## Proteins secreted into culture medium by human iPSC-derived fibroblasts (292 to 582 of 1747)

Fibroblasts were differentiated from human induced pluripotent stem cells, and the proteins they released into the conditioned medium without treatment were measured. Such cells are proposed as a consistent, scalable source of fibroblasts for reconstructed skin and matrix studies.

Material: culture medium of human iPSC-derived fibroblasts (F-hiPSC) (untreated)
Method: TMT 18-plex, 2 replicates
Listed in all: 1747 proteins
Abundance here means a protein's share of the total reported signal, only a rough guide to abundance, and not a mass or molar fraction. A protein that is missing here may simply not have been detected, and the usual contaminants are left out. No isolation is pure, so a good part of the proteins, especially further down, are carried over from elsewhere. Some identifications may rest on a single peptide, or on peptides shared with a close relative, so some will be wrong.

| Rank | Symbol | Amount (ppm) | Usual location |
| --- | --- | --- | --- |
| 292 | EIF4B | 720 |  |
| 293 | CCN2 | 720 | secreted and extracellular space |
| 294 | YWHAG | 720 | cytoplasm and cytosol |
| 295 | MANBA | 720 | lysosome |
| 296 | ARCN1 | 710 | cytoplasm and Golgi |
| 297 | FTL | 710 | cytoplasmic vesicle and autophagosome |
| 298 | OLFML3 | 710 | secreted |
| 299 | UBE2L3 | 710 | nucleus and cytoplasm |
| 300 | CPA4 | 710 | secreted |
| 301 | RNPEP | 710 | secreted |
| 302 | OLA1 | 710 | cytoplasm and nucleus |
| 303 | PGLS | 700 | cytoplasm |
| 304 | INHBA | 700 | secreted |
| 305 | GDI1 | 700 | cytoplasm and Golgi |
| 306 | GSR | 700 | mitochondrion and cytoplasm |
| 307 | HNRNPK | 700 | cytoplasm and nucleus |
| 308 | GLO1 | 690 |  |
| 309 | ANPEP | 690 | cell membrane |
| 310 | CTSZ | 690 | lysosome |
| 311 | DYNC1H1 | 690 | cytoplasm and cytoskeleton |
| 312 | HSPD1 | 690 | mitochondrion |
| 313 | VCP | 680 | cytoplasm and cytosol |
| 314 | CCT8 | 680 | cytoplasm and cytoskeleton |
| 315 | MMP14 | 680 | cell membrane and melanosome |
| 316 | NAMPT | 680 | nucleus and cytoplasm |
| 317 | PDIA4 | 680 | endoplasmic reticulum and melanosome |
| 318 | HNRNPA1 | 670 | nucleus and cytoplasm |
| 319 | LMNB1 | 670 | nucleus |
| 320 | MFAP4 | 670 | secreted and extracellular space |
| 321 | SOD2 | 670 | mitochondrion |
| 322 | DKK3 | 670 | secreted |
| 323 | LMCD1 | 670 | cytoplasm and nucleus |
| 324 | PAPPA | 660 | secreted |
| 325 | HMCN1 | 660 | secreted and extracellular space |
| 326 | DBN1 | 650 | cytoplasm and cell projection |
| 327 | RPS3 | 650 | cytoplasm and nucleus |
| 328 | TPD52L2 | 650 |  |
| 329 | GSS | 650 |  |
| 330 | FBLN5 | 650 | secreted and extracellular space |
| 331 | PSMA3 | 640 | cytoplasm and nucleus |
| 332 | APEX1 | 640 | nucleus and nucleolus |
| 333 | PCMT1 | 640 | cytoplasm and cytosol |
| 334 | IDI1 | 630 | peroxisome |
| 335 | AK1 | 630 | cytoplasm |
| 336 | sp[16] | 630 |  |
| 337 | MMP9 | 630 | secreted and extracellular space |
| 338 | WARS1 | 630 | cytoplasm |
| 339 | ANGPTL2 | 630 | secreted |
| 340 | FAM114A1 | 630 | cytoplasm |
| 341 | GBE1 | 620 |  |
| 342 | LGALS3 | 620 | cytoplasm and nucleus |
| 343 | HSPB1 | 620 | cytoplasm and nucleus |
| 344 | GNPDA1 | 620 | cytoplasm |
| 345 | PFDN6 | 620 |  |
| 346 | FAM3C | 620 | secreted and cytoplasmic vesicle |
| 347 | STRAP | 620 | cytoplasm and nucleus |
| 348 | SH3BGRL | 610 | cytoplasm and cytosol |
| 349 | HSPA9 | 610 | mitochondrion and nucleus |
| 350 | YWHAH | 610 |  |
| 351 | PDCD5 | 610 |  |
| 352 | MFGE8 | 610 | membrane and secreted |
| 353 | SCRN1 | 610 | cytoplasm |
| 354 | ACTR2 | 610 | cytoplasm and cytoskeleton |
| 355 | GMFB | 600 |  |
| 356 | THBS3 | 600 |  |
| 357 | EIF4G1 | 600 | cytoplasm and nucleus |
| 358 | NES | 600 |  |
| 359 | ANXA1 | 600 | nucleus and cytoplasm |
| 360 | SRPX2 | 600 | secreted and cytoplasm |
| 361 | CCN1 | 600 | secreted |
| 362 | SERPINB9 | 600 | cytoplasm |
| 363 | sp[15] | 590 |  |
| 364 | CZIB | 590 |  |
| 365 | CNDP2 | 590 | cytoplasm |
| 366 | CDC37 | 590 | cytoplasm |
| 367 | PDCD6IP | 590 | cytoplasm and cytosol |
| 368 | SKP1 | 580 |  |
| 369 | MTPN | 580 | cytoplasm and nucleus |
| 370 | PTGDS | 580 | rough endoplasmic reticulum and nucleus |
| 371 | UBE2N | 580 | nucleus and cytoplasm |
| 372 | REXO2 | 580 | mitochondrion and cytoplasm |
| 373 | SRGN | 580 | cytoplasmic granule and cytolytic granule |
| 374 | PNP | 580 | cytoplasm |
| 375 | VASN | 570 | membrane and secreted |
| 376 | RCN1 | 570 | endoplasmic reticulum |
| 377 | VAPA | 570 | endoplasmic reticulum and cell membrane |
| 378 | PTBP1 | 570 | nucleus |
| 379 | CAPNS1 | 560 | cytoplasm and cell membrane |
| 380 | RANBP1 | 560 |  |
| 381 | GARS1 | 560 | cytoplasm and cell projection |
| 382 | PSMA7 | 560 | cytoplasm and nucleus |
| 383 | FUCA2 | 560 | secreted |
| 384 | FH | 560 | mitochondrion and cytoplasm |
| 385 | PRDX5 | 560 | mitochondrion and cytoplasm |
| 386 | PSMA2 | 560 | cytoplasm and nucleus |
| 387 | PTPA | 560 | cytoplasm and nucleus |
| 388 | NRCAM | 550 | cell membrane and cell projection |
| 389 | MASP1 | 550 | secreted |
| 390 | SIAE | 550 | lysosome and cytoplasm |
| 391 | ST13 | 550 | cytoplasm |
| 392 | PSMB7 | 550 | cytoplasm and nucleus |
| 393 | ROBO1 | 550 | cell membrane and cell projection |
| 394 | HNRNPC | 550 | nucleus |
| 395 | CLIC1 | 550 | nucleus and cytoplasm |
| 396 | TXN | 550 | nucleus and cytoplasm |
| 397 | ADAM10 | 540 | cell membrane and Golgi |
| 398 | RPS28 | 540 | cytoplasm and cytosol |
| 399 | VCAM1 | 540 | cell membrane and secreted |
| 400 | MYL12B | 540 |  |
| 401 | EEF1D | 540 | nucleus |
| 402 | SSB | 540 | nucleus |
| 403 | RAN | 530 | nucleus and cytoplasm |
| 404 | NNMT | 530 | cytoplasm |
| 405 | GNS | 530 | lysosome |
| 406 | GOT1 | 520 | cytoplasm |
| 407 | PDLIM5 | 520 | postsynaptic density and presynapse |
| 408 | IMPA1 | 520 | cytoplasm |
| 409 | PAICS | 520 |  |
| 410 | PDLIM7 | 520 | cytoplasm and cytoskeleton |
| 411 | UAP1 | 520 | cytoplasm and cytosol |
| 412 | sp[13] | 520 |  |
| 413 | DSG2 | 520 | cell membrane and cell junction |
| 414 | CCT6A | 510 | cytoplasm |
| 415 | PSMA5 | 510 | cytoplasm and nucleus |
| 416 | CAST | 510 |  |
| 417 | YWHAQ | 510 | cytoplasm |
| 418 | MINPP1 | 510 | endoplasmic reticulum and secreted |
| 419 | CFD | 510 | secreted |
| 420 | CPPED1 | 510 | cytoplasm |
| 421 | UBE2V1 | 510 | nucleus |
| 422 | SPOCK1 | 500 | secreted and extracellular space |
| 423 | RDX | 500 | cell membrane and cytoplasm |
| 424 | SRPX | 500 | cell surface |
| 425 | PLTP | 500 | secreted and nucleus |
| 426 | RPLP0 | 500 | nucleus and cytoplasm |
| 427 | PLBD2 | 500 | lysosome |
| 428 | DAG1 | 500 | secreted and extracellular space |
| 429 | GM2A | 500 | lysosome |
| 430 | TXNDC17 | 500 | cytoplasm |
| 431 | CORO1B | 500 | cytoplasm and cytoskeleton |
| 432 | PDIA6 | 500 | endoplasmic reticulum and cell membrane |
| 433 | HSPA1B | 490 | cytoplasm and cytoskeleton |
| 434 | ITGA3 | 490 | cell membrane and cell projection |
| 435 | PPP5C | 490 | nucleus and cytoplasm |
| 436 | HDGF | 490 | nucleus and cytoplasm |
| 437 | VPS29 | 480 | cytoplasm and membrane |
| 438 | ETF1 | 480 | cytoplasm |
| 439 | CAPZA2 | 480 |  |
| 440 | SSC5D | 480 | secreted and cytoplasm |
| 441 | OTUB1 | 480 | cytoplasm |
| 442 | ENAH | 480 | cytoplasm and cytoskeleton |
| 443 | BASP1 | 480 | cell membrane and cell projection |
| 444 | ARHGDIB | 480 | cytoplasm and cytosol |
| 445 | SERPINB2 | 480 | cytoplasm and secreted |
| 446 | GLRX3 | 480 | cytoplasm and cytosol |
| 447 | PHPT1 | 480 | cytoplasm |
| 448 | GRN | 480 | secreted and lysosome |
| 449 | S100A10 | 470 |  |
| 450 | RSU1 | 470 |  |
| 451 | NRP1 | 470 | secreted and mitochondrion |
| 452 | CS | 470 | mitochondrion |
| 453 | LAMP1 | 470 | lysosome and endosome membrane |
| 454 | YWHAB | 460 | cytoplasm and melanosome |
| 455 | MYOF | 460 | cell membrane and nucleus |
| 456 | ERP29 | 460 | endoplasmic reticulum and melanosome |
| 457 | FHL1 | 460 | cytoplasm and nucleus |
| 458 | CNN3 | 460 |  |
| 459 | TALDO1 | 460 | nucleus and cytoplasm |
| 460 | GSTA1 | 460 | cytoplasm |
| 461 | CAB39 | 460 | cytoplasm |
| 462 | FAP | 460 | cell surface and cell membrane |
| 463 | MAN1A1 | 460 | Golgi |
| 464 | PCSK9 | 460 | cytoplasm and secreted |
| 465 | RPS3A | 460 | cytoplasm and nucleus |
| 466 | FTH1 | 460 | cytoplasm and lysosome |
| 467 | LMAN2 | 450 | endoplasmic reticulum and Golgi |
| 468 | PLOD3 | 450 | rough endoplasmic reticulum and endoplasmic reticulum |
| 469 | CTSC | 450 | lysosome |
| 470 | AK3 | 450 | mitochondrion |
| 471 | PTGR1 | 450 | cytoplasm |
| 472 | DDAH1 | 450 |  |
| 473 | PRDX4 | 450 | cytoplasm and endoplasmic reticulum |
| 474 | H3C1 | 450 | nucleus and chromosome |
| 475 | NME1 | 440 | cytoplasm and nucleus |
| 476 | MVP | 440 | cytoplasm and nucleus |
| 477 | CANX | 440 | endoplasmic reticulum and mitochondrion |
| 478 | GATD3B | 440 |  |
| 479 | LAMB2 | 440 | secreted and extracellular space |
| 480 | PYGB | 440 |  |
| 481 | CAPN2 | 440 | cytoplasm and cell membrane |
| 482 | CLEC3B | 430 | secreted |
| 483 | CSF1 | 430 | cell membrane and secreted |
| 484 | EIF3G | 430 | cytoplasm and nucleus |
| 485 | RPL10A | 430 | cytoplasm |
| 486 | PSMA4 | 430 | cytoplasm and nucleus |
| 487 | ILF2 | 430 | nucleus and nucleolus |
| 488 | PSMD9 | 430 |  |
| 489 | NIBAN2 | 430 | cytoplasm and cytosol |
| 490 | SNCA | 430 | cytoplasm and membrane |
| 491 | ITGAV | 420 | cell membrane and cell junction |
| 492 | COLEC12 | 420 | membrane |
| 493 | CLU | 420 | secreted and cytoplasm |
| 494 | BCAP31 | 420 | endoplasmic reticulum |
| 495 | PSMD13 | 420 |  |
| 496 | CSRP2 | 420 | nucleus |
| 497 | PPA2 | 420 | mitochondrion |
| 498 | PSMB5 | 420 | cytoplasm and nucleus |
| 499 | SCP2 | 420 | peroxisome and cytoplasm |
| 500 | PRDX2 | 410 | cytoplasm |
| 501 | PA2G4 | 410 | cytoplasm and nucleus |
| 502 | TBCB | 410 | cytoplasm and cytoskeleton |
| 503 | FKBP3 | 410 | nucleus |
| 504 | BSG | 410 | melanosome and cell membrane |
| 505 | ACTR3 | 410 | cytoplasm and cytoskeleton |
| 506 | PROS1 | 410 | secreted |
| 507 | UBE2D2 | 410 |  |
| 508 | CTBS | 400 | lysosome |
| 509 | CHID1 | 400 | secreted and lysosome |
| 510 | APEH | 400 | cytoplasm |
| 511 | RPL6 | 400 | cytoplasm and cytosol |
| 512 | COL4A1 | 400 | secreted and extracellular space |
| 513 | TCP1 | 390 | cytoplasm and cytosol |
| 514 | FASN | 390 | cytoplasm and melanosome |
| 515 | RARS1 | 390 | cytoplasm and cytosol |
| 516 | HNRNPH1 | 390 | nucleus and nucleoplasm |
| 517 | ANGPTL4 | 390 | secreted and extracellular space |
| 518 | PSMB1 | 390 | cytoplasm and nucleus |
| 519 | NSFL1C | 390 | nucleus and Golgi |
| 520 | UFM1 | 390 | nucleus and cytoplasm |
| 521 | ANGPT1 | 390 | secreted |
| 522 | HNRNPD | 380 | nucleus and cytoplasm |
| 523 | STC1 | 380 | secreted |
| 524 | TPM2 | 380 | cytoplasm and cytoskeleton |
| 525 | NPTX2 | 380 | secreted |
| 526 | PPT1 | 380 | lysosome and secreted |
| 527 | ADAMTS12 | 380 | secreted and extracellular space |
| 528 | GRB2 | 380 | nucleus and cytoplasm |
| 529 | CAPN1 | 380 | cytoplasm and cell membrane |
| 530 | LRRC59 | 380 | microsome membrane and endoplasmic reticulum |
| 531 | ADAM9 | 380 | cell membrane and secreted |
| 532 | NUDCD3 | 380 |  |
| 533 | CKB | 370 | cytoplasm and cytosol |
| 534 | AP2A1 | 370 | cell membrane and membrane |
| 535 | DDX1 | 370 | nucleus and cytoplasm |
| 536 | AEBP1 | 370 | secreted and cytoplasm |
| 537 | CCT7 | 370 | cytoplasm |
| 538 | CRK | 370 | cytoplasm and cell membrane |
| 539 | EXT2 | 370 | Golgi and endoplasmic reticulum |
| 540 | ARPC1A | 370 | cytoplasm and cytoskeleton |
| 541 | RAD23B | 370 | nucleus and cytoplasm |
| 542 | RPS21 | 370 | cytoplasm and cytosol |
| 543 | SH3GL1 | 360 | cytoplasm and early endosome membrane |
| 544 | PLOD2 | 360 | rough endoplasmic reticulum membrane |
| 545 | AHCY | 360 | cytoplasm and melanosome |
| 546 | EEF1B2 | 360 |  |
| 547 | RPS16 | 360 | cytoplasm and nucleus |
| 548 | CANT1 | 360 | endoplasmic reticulum and Golgi |
| 549 | sp[17] | 350 |  |
| 550 | NLN | 350 | mitochondrion and cytoplasm |
| 551 | HMGN2 | 350 | nucleus and cytoplasm |
| 552 | S100A6 | 350 | nucleus and cytoplasm |
| 553 | ATP5F1B | 350 | mitochondrion |
| 554 | CD9 | 350 | cell membrane and membrane |
| 555 | LDLR | 350 | cell membrane and membrane |
| 556 | CXCL5 | 340 | secreted |
| 557 | SEPTIN11 | 340 | cytoplasm and cytoskeleton |
| 558 | GAA | 340 | lysosome |
| 559 | JPT2 | 330 | cytoplasm and nucleus |
| 560 | CACYBP | 330 | nucleus and cytoplasm |
| 561 | MACF1 | 330 | cytoplasm and cytoskeleton |
| 562 | CTTN | 330 | cytoplasm and cytoskeleton |
| 563 | PCDHGA11 | 330 | cell membrane |
| 564 | TPP1 | 330 | lysosome and melanosome |
| 565 | CBR1 | 330 | cytoplasm |
| 566 | MAP1A | 330 | cytoplasm and cytoskeleton |
| 567 | CAPZA1 | 330 | cytoplasm and cytoskeleton |
| 568 | RCN2 | 330 | endoplasmic reticulum |
| 569 | PTPRK | 330 | cell junction and adherens junction |
| 570 | DPP4 | 320 | secreted and cell membrane |
| 571 | ELOB | 320 | nucleus |
| 572 | NAXE | 320 | mitochondrion and secreted |
| 573 | DYNLL2 | 320 | cytoplasm and cytoskeleton |
| 574 | ADAMTSL1 | 320 | secreted and extracellular space |
| 575 | RPE | 320 |  |
| 576 | sp[12] | 320 |  |
| 577 | TMOD2 | 320 | cytoplasm and cytoskeleton |
| 578 | RBBP4 | 320 | nucleus and chromosome |
| 579 | DPP3 | 320 | cytoplasm and cytosol |
| 580 | HEBP2 | 320 | cytoplasm and mitochondrion |
| 581 | LIMA1 | 310 | cytoplasm and cell junction |
| 582 | SUGT1 | 310 | cytoplasm and nucleus |